## Equus caballus HBS1L, HBS1-like translational GTPase

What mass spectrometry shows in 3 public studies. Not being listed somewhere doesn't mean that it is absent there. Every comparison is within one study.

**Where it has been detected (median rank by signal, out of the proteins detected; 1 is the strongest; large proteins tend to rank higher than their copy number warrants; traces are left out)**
- right atrium | no. 1700 of 4800 (1 study)
- left atrium | no. 1700 of 4500 (1 study)
- left ventricle | no. 1800 of 4500 (1 study)
- right ventricle | no. 1800 of 4600 (1 study)
- articular cartilage | no. 1900 of 3000 (1 study)
- superficial digital flexor tendon | no. 2900 of 4600 (1 study)